Regulator of flagellation (ycfJ), Pseudomonas putida

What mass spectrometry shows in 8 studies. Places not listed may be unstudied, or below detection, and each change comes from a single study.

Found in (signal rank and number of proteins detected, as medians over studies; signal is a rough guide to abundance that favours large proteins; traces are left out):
- cultured cells | rank 1000 of 2400 (6 studies, 370 to 1700)

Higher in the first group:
- L-malate added to D-alanine vs D-alanine alone [engineered Pseudomonas putida KT2440 strain grown in M9 minimal medium]: 5.8-fold (n=3)
- isoprenol vs no isoprenol [Pseudomonas putida KT2440 strain HGL0640 cultured in M9 glucose medium]: 1.8-fold (n=3)
- 0.2 mM NaF vs no NaF in crcB deletion [Pseudomonas putida KT2440 cells in early exponential growth]: 4.6-fold (n=3)
- acetate vs glucose as sole carbon source [rhamnolipid-producing Pseudomonas putida JAG1 (KT2440 derivative) cells grown in M9 mineral medium]: 1.8-fold (n=5)

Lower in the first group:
- p-coumarate added to D-alanine and L-malate vs D-alanine and L-malate alone [engineered Pseudomonas putida KT2440 strain grown in M9 minimal medium]: 1.7-fold (n=3)
- CRISPRi PP_0368+PP_0528+PP_0812 vs control strain [Pseudomonas putida KT2440 CRISPRi strains engineered for isoprenol production]: 1.7-fold (n=3)
- CRISPRi PP_0368+PP_0751+PP_0812+PP_0815 vs control strain [Pseudomonas putida KT2440 CRISPRi strains engineered for isoprenol production]: 1.9-fold (n=3)
- CRISPRi PP_0368+PP_0751+PP_0813 vs control strain [Pseudomonas putida KT2440 CRISPRi strains engineered for isoprenol production]: 2-fold (n=3)
- CRISPRi PP_0368+PP_0812+PP_0813+PP_0815 vs control strain [Pseudomonas putida KT2440 CRISPRi strains engineered for isoprenol production]: 2.2-fold (n=3); this study has 12 more such comparisons
- 0.5 uM PQQ vs DMSO, start-phase culture [Pseudomonas putida KT2440 cells]: 1.6-fold (n=4)
- 50 uM PQQ vs DMSO, start-phase culture [Pseudomonas putida KT2440 cells]: 1.8-fold (n=4)